**NCU04784 Peptidase S59 domain-containing protein in Neurospora crassa**

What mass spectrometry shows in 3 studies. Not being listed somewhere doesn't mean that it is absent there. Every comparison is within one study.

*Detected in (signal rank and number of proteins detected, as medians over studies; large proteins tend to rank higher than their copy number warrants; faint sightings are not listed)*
conidia; no. 290 of 3600 (1 study)
mycelium; no. 590 of 3600 (1 study)
cultured cells; no. 850 of 3200 (2 studies, 670 to 1000)